Ces2c – Acylcarnitine hydrolase, Rattus norvegicus

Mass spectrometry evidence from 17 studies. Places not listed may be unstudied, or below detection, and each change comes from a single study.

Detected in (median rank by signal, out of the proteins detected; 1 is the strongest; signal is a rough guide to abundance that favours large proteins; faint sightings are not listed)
  kidney  no. 1800 of 7300 (3 studies, 1600 to 2000)
  liver  no. 1400 of 3500 (10 studies, middle half 1000 to 1800)
  glomerulus  no. 2200 of 6200 (1 study)
  kidney tubules  no. 2200 of 5900 (1 study)
  lung  no. 2400 of 5100 (1 study)
  NR8383 cells  no. 2800 of 6000 (1 study)
  prostate  no. 2500 of 3900 (1 study)
  neurointermediate lobe of pituitary  no. 4200 of 6800 (1 study)

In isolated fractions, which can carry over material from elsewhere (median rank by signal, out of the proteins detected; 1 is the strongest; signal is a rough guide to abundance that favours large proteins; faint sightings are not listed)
  liver, microsomes  no. 1400 of 5400 (1 study)

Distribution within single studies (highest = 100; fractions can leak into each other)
  kidney 100, lung 46

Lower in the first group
  iE-DAP (24 h) vs untreated — rat alveolar macrophage NR8383 cells — 1.7x (n=4)

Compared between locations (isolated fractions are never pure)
  lung vs kidney — Rattus norvegicus — 2.3x lower (n=4)
  testis vs kidney — Rattus norvegicus — quantified only in kidney (n=4)